## Gallus gallus NFAT5 (RHD domain-containing protein)

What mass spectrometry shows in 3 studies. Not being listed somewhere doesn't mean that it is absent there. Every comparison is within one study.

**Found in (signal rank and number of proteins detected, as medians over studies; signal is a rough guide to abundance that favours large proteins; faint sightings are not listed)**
• midbrain  no. 3100 of 5800 (1 study)
• DT40 cells  no. 4000 of 6100 (1 study)

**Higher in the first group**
• chondrogenic micromass cultures from chicken embryonic limb bud chondroprogenitor cells; day 15 vs day 1 of chondrogenic culture: 1.9× (n=3)